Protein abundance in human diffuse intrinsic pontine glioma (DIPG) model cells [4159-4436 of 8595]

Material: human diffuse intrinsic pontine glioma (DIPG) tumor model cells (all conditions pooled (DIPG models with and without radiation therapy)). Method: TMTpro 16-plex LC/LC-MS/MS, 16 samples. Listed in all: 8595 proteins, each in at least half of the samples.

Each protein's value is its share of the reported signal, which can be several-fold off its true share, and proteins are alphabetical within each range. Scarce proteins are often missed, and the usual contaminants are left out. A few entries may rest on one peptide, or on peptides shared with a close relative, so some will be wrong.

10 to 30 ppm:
A0A3B3IU31 (Deoxyhypusine synthase); ABCB4 (Phosphatidylcholine translocator ABCB4) [P21439]; ACAD8 (Isobutyryl-CoA dehydrogenase, mitochondrial) [Q9UKU7]; ACADSB (Short/branched chain specific acyl-CoA dehydrogenase, mitochondrial) [P45954]; ADD2 (Beta-adducin) [P35612]; AGAP3 (Arf-GAP with GTPase, ANK repeat and PH domain-containing protein 3) [Q96P47]; AKAP1 (A-kinase anchor protein 1, mitochondrial) [Q92667]; ALG1 (Chitobiosyldiphosphodolichol beta-mannosyltransferase) [Q9BT22]; ANAPC2 (Anaphase-promoting complex subunit 2) [Q9UJX6]; ANAPC5 (Anaphase-promoting complex subunit 5) [Q9UJX4]; ANK1 (Ankyrin-1) [P16157]; ARHGAP23 (Rho GTPase-activating protein 23) [Q9P227]; ARHGAP26 (Rho GTPase-activating protein 26) [Q9UNA1]; ARHGEF18 (Rho guanine nucleotide exchange factor 18) [Q6ZSZ5]; ARID1B (AT-rich interactive domain-containing protein 1B) [Q8NFD5]; ARID2 (AT-rich interactive domain-containing protein 2) [Q68CP9]; ARL6IP4 (ADP-ribosylation factor-like protein 6-interacting protein 4) [Q66PJ3]; ASAP2 (Arf-GAP with SH3 domain, ANK repeat and PH domain-containing protein 2) [O43150]; ASRGL1 (Isoaspartyl peptidase/L-asparaginase) [Q7L266]; ATAD2B (ATPase family AAA domain-containing protein 2B) [Q9ULI0]; B4DHK3 (cDNA FLJ53788, highly similar to Homo sapiens misato homolog 1 (MSTO1), mRNA); B4DIS5 (cDNA FLJ50076, highly similar to Liprin-alpha-4); B7Z2F5 (cDNA FLJ55918, highly similar to Echinoderm microtubule-associated protein-like 2); BABAM2 (BRISC and BRCA1-A complex member 2) [Q9NXR7]; BCR (Breakpoint cluster region protein) [P11274]; BORCS7 (BLOC-1-related complex subunit 7) [Q96B45]; BRD8 (Bromodomain-containing protein 8) [Q9H0E9]; CAMK4 (Calcium/calmodulin-dependent protein kinase type IV) [Q16566]; CAPN7 (Calpain-7) [Q9Y6W3]; CC2D1A (Coiled-coil and C2 domain-containing protein 1A) [Q6P1N0].
CCDC144CP (Putative coiled-coil domain-containing protein 144C) [Q8IYA2]; CCDC25 (Coiled-coil domain-containing protein 25) [Q86WR0]; CCZ1 (Vacuolar fusion protein CCZ1 homolog) [P86791]; CD151 (CD151 antigen) [P48509]; CDK18 (Cyclin-dependent kinase 18) [Q07002]; CDK4 (Cyclin-dependent kinase 4) [P11802]; CENPC (Centromere protein C) [Q03188]; CEP97 (Centrosomal protein of 97 kDa) [Q8IW35]; CERS1 (Ceramide synthase 1) [P27544]; CHD2 (Chromodomain-helicase-DNA-binding protein 2) [O14647]; CHD9 (Chromodomain-helicase-DNA-binding protein 9) [Q3L8U1]; CKAP2L (Cytoskeleton-associated protein 2-like) [Q8IYA6]; CLEC16A (Protein CLEC16A) [Q2KHT3]; CNOT2 (CCR4-NOT transcription complex subunit 2) [Q9NZN8]; CNOT9 (CCR4-NOT transcription complex subunit 9) [Q92600]; CNRIP1 (CB1 cannabinoid receptor-interacting protein 1) [Q96F85]; COA3 (Cytochrome c oxidase assembly factor 3 homolog, mitochondrial) [Q9Y2R0]; COG3 (Conserved oligomeric Golgi complex subunit 3) [Q96JB2]; COMMD9 (COMM domain-containing protein 9) [Q9P000]; COQ5 (2-methoxy-6-polyprenyl-1,4-benzoquinol methylase, mitochondrial) [Q5HYK3]; COQ7 (NADPH-dependent 3-demethoxyubiquinone 3-hydroxylase, mitochondrial) [Q99807]; COX20 (Cytochrome c oxidase assembly protein COX20, mitochondrial) [Q5RI15]; CPSF4 (Cleavage and polyadenylation specificity factor subunit 4) [O95639]; CRABP2 (Cellular retinoic acid-binding protein 2) [P29373]; CUEDC2 (CUE domain-containing protein 2) [Q9H467]; CYTH2 (Cytohesin-2) [Q99418]; DAGLB (Diacylglycerol lipase-beta) [Q8NCG7]; DEGS1 (Sphingolipid delta(4)-desaturase DES1) [O15121]; DENND2A (DENN domain-containing protein 2A) [Q9ULE3]; DGKA (Diacylglycerol kinase alpha) [P23743].
DIS3L2 (DIS3-like exonuclease 2) [Q8IYB7]; DMAP1 (DNA methyltransferase 1-associated protein 1) [Q9NPF5]; DMD (Dystrophin) [P11532]; DNAJB4 (DnaJ homolog subfamily B member 4) [Q9UDY4]; DNAJC17 (DnaJ homolog subfamily C member 17) [Q9NVM6]; DNMT3B (DNA (cytosine-5)-methyltransferase 3B) [Q9UBC3]; DPYD (Dihydropyrimidine dehydrogenase [NADP(+)]) [Q12882]; DVL1 (Segment polarity protein dishevelled homolog DVL-1) [O14640]; EIF2AK4 (eIF-2-alpha kinase GCN2) [Q9P2K8]; EML2 (Echinoderm microtubule-associated protein-like 2) [O95834]; EML5 (Echinoderm microtubule-associated protein-like 5) [Q05BV3]; ERCC2 (General transcription and DNA repair factor IIH helicase subunit XPD) [P18074]; ERVK3-1 (Endogenous retrovirus group K3 member 1) [A0A0U1RQV1]; EXOSC6 (Exosome complex component MTR3) [Q5RKV6]; EXOSC9 (Exosome complex component RRP45) [Q06265]; EXTL3 (Exostosin-like 3) [O43909]; F8A1 (40-kDa huntingtin-associated protein) [P23610]; FAM120C (Constitutive coactivator of PPAR-gamma-like protein 2) [Q9NX05]; FARP2 (FERM, ARHGEF and pleckstrin domain-containing protein 2) [O94887]; FBXO22 (F-box only protein 22) [Q8NEZ5]; FECH (Ferrochelatase, mitochondrial) [P22830]; FLAD1 (FAD synthase) [Q8NFF5]; GMEB1 (Glucocorticoid modulatory element-binding protein 1) [Q9Y692]; GSTK1 (Glutathione S-transferase kappa 1) [Q9Y2Q3]; HAUS6 (HAUS augmin-like complex subunit 6) [Q7Z4H7]; HAX1 (HCLS1-associated protein X-1) [O00165]; HMCES (Abasic site processing protein HMCES) [Q96FZ2]; HTRA3 (Serine protease HTRA3) [P83110]; IFIT1 (Antiviral innate immune response effector IFIT1) [P09914]; INTS12 (Integrator complex subunit 12) [Q96CB8].
INTS4 (Integrator complex subunit 4) [Q96HW7]; INTS6 (Integrator complex subunit 6) [Q9UL03]; IQCG (Dynein regulatory complex protein 9) [Q9H095]; ISG15 (Ubiquitin-like protein ISG15) [P05161]; ITGA3 (Integrin alpha-3) [P26006]; ITGA5 (Integrin alpha-5) [P08648]; ITGA6 (Integrin alpha-6) [P23229]; KAT8 (Histone acetyltransferase KAT8) [Q9H7Z6]; KATNB1 (Katanin p80 WD40 repeat-containing subunit B1) [Q9BVA0]; KCTD16 (BTB/POZ domain-containing protein KCTD16) [Q68DU8]; KCTD3 (BTB/POZ domain-containing protein KCTD3) [Q9Y597]; KCTD3_215740830_881aa; KDM5C (Lysine-specific demethylase 5C) [P41229]; KIAA1033 (KIAA1033 protein) [B7ZKT9]; KIF3C (Kinesin-like protein KIF3C) [O14782]; KIN (DNA/RNA-binding protein KIN17) [O60870]; KNSTRN (Small kinetochore-associated protein) [Q9Y448]; KTI12 (Protein KTI12 homolog) [Q96EK9]; L3MBTL3 (Lethal(3)malignant brain tumor-like protein 3) [Q96JM7]; LAMTOR1 (Ragulator complex protein LAMTOR1) [Q6IAA8]; LAMTOR2 (Ragulator complex protein LAMTOR2) [Q9Y2Q5]; LGMN (Legumain) [Q99538]; LPGAT1 (Acyl-CoA:lysophosphatidylglycerol acyltransferase 1) [Q92604]; LRRC20 (Leucine-rich repeat-containing protein 20) [Q8TCA0]; LSG1 (Large subunit GTPase 1 homolog) [Q9H089]; MAP3K7 (Mitogen-activated protein kinase kinase kinase 7) [O43318]; MBD1 (Methyl-CpG-binding domain protein 1) [Q9UIS9]; MEF2D (Myocyte-specific enhancer factor 2D) [Q14814]; METAP2 (Methionine aminopeptidase 2) [P50579]; METTL5 (rRNA N(6)-adenosine-methyltransferase METTL5) [Q9NRN9].
MICAL3 ([F-actin]-monooxygenase MICAL3) [Q7RTP6]; MICU1 (Calcium uptake protein 1, mitochondrial) [Q9BPX6]; MIEF1 (Mitochondrial dynamics protein MIEF1) [Q9NQG6]; MINPP1 (Multiple inositol polyphosphate phosphatase 1) [Q9UNW1]; MIOS (GATOR2 complex protein MIOS) [Q9NXC5]; MLLT1 (Protein ENL) [Q03111]; MRPS15 (Small ribosomal subunit protein uS15m) [P82914]; MRPS18B (Small ribosomal subunit protein mS40) [Q9Y676]; MRPS7 (Small ribosomal subunit protein uS7m) [Q9Y2R9]; MSTO1 (Protein misato homolog 1) [Q9BUK6]; MTSS1 (Protein MTSS 1) [O43312]; NADK2 (NAD kinase 2, mitochondrial) [Q4G0N4]; NAV1 (Neuron navigator 1) [Q8NEY1]; NAXD (ATP-dependent (S)-NAD(P)H-hydrate dehydratase) [Q8IW45]; NBEA (Neurobeachin) [Q8NFP9]; NBN (Nibrin) [O60934]; NCAPD3 (Condensin-2 complex subunit D3) [P42695]; NCOR2 (Nuclear receptor corepressor 2) [Q9Y618]; NDEL1 (Nuclear distribution protein nudE-like 1) [Q9GZM8]; NDNF (Protein NDNF) [Q8TB73]; NDUFAF7 (Protein arginine methyltransferase NDUFAF7, mitochondrial) [Q7L592]; NDUFB8 (NADH dehydrogenase [ubiquinone] 1 beta subcomplex subunit 8, mitochondrial) [O95169]; NECAP2 (Adaptin ear-binding coat-associated protein 2) [Q9NVZ3]; NEDD4L (HECT-type E3 ubiquitin transferase) [K7ERN1]; NEK6 (Serine/threonine-protein kinase Nek6) [Q9HC98]; NEMF (Ribosome quality control complex subunit NEMF) [O60524]; NFIA (Nuclear factor 1 A-type) [Q12857]; NGEF (Ephexin-1) [Q8N5V2]; NHP2 (H/ACA ribonucleoprotein complex subunit 2) [Q9NX24]; NLE1 (Notchless protein homolog 1) [Q9NVX2].
NLN (Neurolysin, mitochondrial) [Q9BYT8]; NME4 (Nucleoside diphosphate kinase, mitochondrial) [O00746]; NOP9 (Nucleolar protein 9) [Q86U38]; NOS1AP (Carboxyl-terminal PDZ ligand of neuronal nitric oxide synthase protein) [O75052]; NOTCH3 (Neurogenic locus notch homolog protein 3) [Q9UM47]; NR2F1 (COUP transcription factor 1) [P10589]; NR2F2 (COUP transcription factor 2) [P24468]; NRM (Nurim) [Q8IXM6]; NUDT11 (Diphosphoinositol polyphosphate phosphohydrolase 3-beta) [Q96G61]; NUDT12 (NAD-capped RNA hydrolase NUDT12) [Q9BQG2]; NUDT15 (Nucleotide triphosphate diphosphatase NUDT15) [Q9NV35]; NXN (Nucleoredoxin) [Q6DKJ4]; OPTN (Optineurin) [Q96CV9]; OS9 (Protein OS-9) [Q13438]; OSBPL6 (Oxysterol-binding protein-related protein 6) [Q9BZF3]; OSTF1 (Osteoclast-stimulating factor 1) [Q92882]; PAK4 (Serine/threonine-protein kinase PAK 4) [O96013]; PAXBP1 (PAX3- and PAX7-binding protein 1) [Q9Y5B6]; PCYOX1L (Prenylcysteine oxidase 1-like) [Q8NBM8]; PDCD4 (Programmed cell death protein 4) [Q53EL6]; PDE4A (3',5'-cyclic-AMP phosphodiesterase 4A) [P27815]; PDP1 ([Pyruvate dehydrogenase [acetyl-transferring]]-phosphatase 1, mitochondrial) [Q9P0J1]; PEAK1 (Inactive tyrosine-protein kinase PEAK1) [Q9H792]; PFKFB2 (6-phosphofructo-2-kinase/fructose-2,6-bisphosphatase 2) [O60825]; PHF20L1 (PHD finger protein 20-like protein 1) [A8MW92]; PHF21A (PHD finger protein 21A) [Q96BD5]; PHKB (Phosphorylase b kinase regulatory subunit beta) [Q93100]; PLEKHO2 (Pleckstrin homology domain-containing family O member 2) [Q8TD55]; PODXL (Podocalyxin) [O00592]; POGK (Pogo transposable element with KRAB domain) [Q9P215].
POLB (DNA polymerase beta) [P06746]; POLR1F (DNA-directed RNA polymerase I subunit RPA43) [Q3B726]; POLR3D (DNA-directed RNA polymerase III subunit RPC4) [P05423]; POMP (Proteasome maturation protein) [Q9Y244]; PPCS (Phosphopantothenate--cysteine ligase) [Q9HAB8]; PPFIA1 (Liprin-alpha-1) [Q13136]; PPFIA4 (Liprin-alpha-4) [O75335]; PPP2R5E (Serine/threonine-protein phosphatase 2A 56 kDa regulatory subunit epsilon isoform) [Q16537]; PPP6R2 (Serine/threonine-protein phosphatase 6 regulatory subunit 2) [O75170]; PPWD1 (Peptidylprolyl isomerase domain and WD repeat-containing protein 1) [Q96BP3]; PRPF39 (Pre-mRNA-processing factor 39) [Q86UA1]; PSMB10 (Proteasome subunit beta type-10) [P40306]; PSMG1 (Proteasome assembly chaperone 1) [O95456]; PTPRR (Receptor-type tyrosine-protein phosphatase R) [Q15256]; Q13088 (ZEB); Q5IBP5 (AKAP9-BRAF fusion protein); R3HDM2 (R3H domain-containing protein 2) [B5MCU0]; RAB31 (Ras-related protein Rab-31) [Q13636]; RAB3D (Ras-related protein Rab-3D) [O95716]; RAB4B (Ras-related protein Rab-4B) [P61018]; RABEPK (Rab9 effector protein with kelch motifs) [Q7Z6M1]; RBBP9 (Serine hydrolase RBBP9) [O75884]; RBM34 (RNA-binding protein 34) [P42696]; RGL2 (Ral guanine nucleotide dissociation stimulator-like 2) [O15211]; RGS6 (Regulator of G-protein signaling 6) [P49758]; RICTOR (Rapamycin-insensitive companion of mTOR) [Q6R327]; ROBO1 (Roundabout homolog 1) [Q9Y6N7]; RPTOR (Regulatory-associated protein of mTOR) [Q8N122]; RRP1 (Ribosomal RNA processing protein 1 homolog A) [P56182]; RTL8C (Retrotransposon Gag-like protein 8C) [A6ZKI3].
RWDD1 (RWD domain-containing protein 1) [Q9H446]; SAMD1 (Sterile alpha motif domain-containing protein 1) [Q6SPF0]; SAMD4B (Protein Smaug homolog 2) [Q5PRF9]; SEC14L1 (SEC14-like protein 1) [Q92503]; SEPHS1 (Selenide, water dikinase 1) [P49903]; SETD2 (Histone-lysine N-methyltransferase SETD2) [Q9BYW2]; SETD3 (Actin-histidine N-methyltransferase) [Q86TU7]; SH3BP5L (SH3 domain-binding protein 5-like) [Q7L8J4]; SHC1 (SHC-transforming protein 1) [P29353]; SIRPA (Tyrosine-protein phosphatase non-receptor type substrate 1) [P78324]; SLC30A1 (Proton-coupled zinc antiporter SLC30A1) [Q9Y6M5]; SLC35A4 (SLC35A4 upstream open reading frame protein) [L0R6Q1]; SLC37A4 (Glucose-6-phosphate exchanger SLC37A4) [O43826]; SLC7A5 (Large neutral amino acids transporter small subunit 1) [Q01650]; SMYD2 (N-lysine methyltransferase SMYD2) [Q9NRG4]; SNAP47 (Synaptosomal-associated protein 47) [Q5SQN1]; SNX7 (Sorting nexin-7) [Q9UNH6]; SORBS1 (Sorbin and SH3 domain-containing protein 1) [Q9BX66]; SORT1 (Sortilin) [Q99523]; SPOUT1 (28S rRNA (uridine-N(3))-methyltransferase) [Q5T280]; SRBD1 (S1 RNA-binding domain-containing protein 1) [Q8N5C6]; SSNA1 (Microtubule nucleation factor SSNA1) [O43805]; STK38 (Serine/threonine-protein kinase 38) [Q15208]; STX2 (Syntaxin-2) [P32856]; TBC1D10B (TBC1 domain family member 10B) [Q4KMP7]; TCEAL3 (Transcription elongation factor A protein-like 3) [Q969E4]; TCF12 (Transcription factor 12) [Q99081]; TDP2 (Tyrosyl-DNA phosphodiesterase 2) [O95551]; TERF2 (Telomeric repeat-binding factor 2) [Q15554]; TEX264 (Testis-expressed protein 264) [Q9Y6I9].
TGFB1I1 (Transforming growth factor beta-1-induced transcript 1 protein) [O43294]; THOC5 (THO complex subunit 5) [Q13769]; THTPA (Thiamine-triphosphatase) [Q9BU02]; TIMMDC1 (Complex I assembly factor TIMMDC1, mitochondrial) [Q9NPL8]; TLK1 (Serine/threonine-protein kinase tousled-like 1) [Q9UKI8]; TMED3 (Transmembrane emp24 domain-containing protein 3) [Q9Y3Q3]; TMEM106B (Transmembrane protein 106B) [Q9NUM4]; TMEM258 (Dolichyl-diphosphooligosaccharide--protein glycosyltransferase subunit TMEM258) [P61165]; TMF1 (TATA element modulatory factor) [P82094]; TOMM6 (Mitochondrial import receptor subunit TOM6 homolog) [Q96B49]; TOR1AIP2 (Torsin-1A-interacting protein 2) [Q8NFQ8]; TOX4 (TOX high mobility group box family member 4) [O94842]; TP53BP2 (Apoptosis-stimulating of p53 protein 2) [Q13625]; TSEN34 (tRNA-splicing endonuclease subunit Sen34) [Q9BSV6]; TXNRD2 (Thioredoxin reductase 2, mitochondrial) [Q9NNW7]; TYW5 (tRNA wybutosine-synthesizing protein 5) [A2RUC4]; UBE2H (Ubiquitin-conjugating enzyme E2 H) [P62256]; UBE2T (Ubiquitin-conjugating enzyme E2 T) [Q9NPD8]; UGT8 (2-hydroxyacylsphingosine 1-beta-galactosyltransferase) [Q16880]; UPF3B (Regulator of nonsense transcripts 3B) [Q9BZI7]; UTP25 (U3 small nucleolar RNA-associated protein 25 homolog) [Q68CQ4]; VCPIP1 (Deubiquitinating protein VCPIP1) [Q96JH7]; VPS18 (Vacuolar protein sorting-associated protein 18 homolog) [Q9P253]; WASF1 (Actin-binding protein WASF1) [Q92558]; WASF3 (Actin-binding protein WASF3) [Q9UPY6]; WASL (Actin nucleation-promoting factor WASL) [O00401]; WDR4 (tRNA (guanine-N(7)-)-methyltransferase non-catalytic subunit WDR4) [P57081]; WDR70 (WD repeat-containing protein 70) [Q9NW82]; WDR74 (WD repeat-containing protein 74) [Q6RFH5]; XRN1 (5'-3' exoribonuclease 1) [Q8IZH2].
ZC3H7A (Zinc finger CCCH domain-containing protein 7A) [Q8IWR0]; ZFYVE16 (Zinc finger FYVE domain-containing protein 16) [Q7Z3T8]; ZNF346 (Zinc finger protein 346) [Q9UL40]; ZNF428 (Zinc finger protein 428) [Q96B54]; ZNF598 (E3 ubiquitin-protein ligase ZNF598) [Q86UK7]; ZNF598_2059626_864aa; ZNF622 (Cytoplasmic 60S subunit biogenesis factor ZNF622) [Q969S3]; ZNF768 (Zinc finger protein 768) [Q9H5H4].